PIP4K2C (Phosphatidylinositol 5-phosphate 4-kinase type-2 gamma) in Sus scrofa [F1SKH6]

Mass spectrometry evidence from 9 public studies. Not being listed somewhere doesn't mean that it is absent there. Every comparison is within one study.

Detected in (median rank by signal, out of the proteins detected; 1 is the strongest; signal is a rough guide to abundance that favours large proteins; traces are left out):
- cerebral cortex: #1000 of 4600 (1 study)
- jejunum: #890 of 3500 (1 study)
- anterior pituitary cells: #1700 of 6400 (1 study)
- lung: #1800 of 6100 (1 study)
- pancreas: #2000 of 6900 (1 study)
- kidney: #1400 of 3300 (1 study)
- endometrium: #1800 of 5100 (1 study)
- duodenum: #1500 of 3500 (1 study)
- stomach pylorus: #1400 of 3000 (1 study)
- pancreatic ductal organoids: #2400 of 8300 (1 study)
- cecum: #1600 of 3500 (1 study)
- ileum: #1600 of 3300 (1 study)
- caudate nucleus: #2000 of 5100 (1 study)
- pituitary gland: #2400 of 6400 (1 study)